LOC100808269, FHA domain-containing protein in Glycine max [I1NDS2]

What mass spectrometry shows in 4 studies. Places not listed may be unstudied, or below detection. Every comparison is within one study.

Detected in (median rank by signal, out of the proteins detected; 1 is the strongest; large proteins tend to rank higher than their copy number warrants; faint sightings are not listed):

  leaf	no. 670 of 4500 (2 studies, 600 to 740)
  alternative protein food	no. 2900 of 4300 (1 study)

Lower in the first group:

  Tetranychus urticae infestation (21 days) vs not infested [leaves of soybean plants (Glycine max)]: 3.7x (n=3)